Title: Glycine max C6T017 (Large ribosomal subunit protein uL6 alpha-beta domain-containing protein)

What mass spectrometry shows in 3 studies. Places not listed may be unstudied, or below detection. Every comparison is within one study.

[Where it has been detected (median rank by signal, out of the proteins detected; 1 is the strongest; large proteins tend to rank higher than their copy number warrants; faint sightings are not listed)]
  radicle; rank 190 of 3100 (1 study)
  root; rank 960 of 5500 (1 study)
  seed; rank 1500 of 3500 (1 study)

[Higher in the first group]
  50 mM CaCl2 vs water, in radicles of germinating soybean seeds: 1.7-fold (n=3)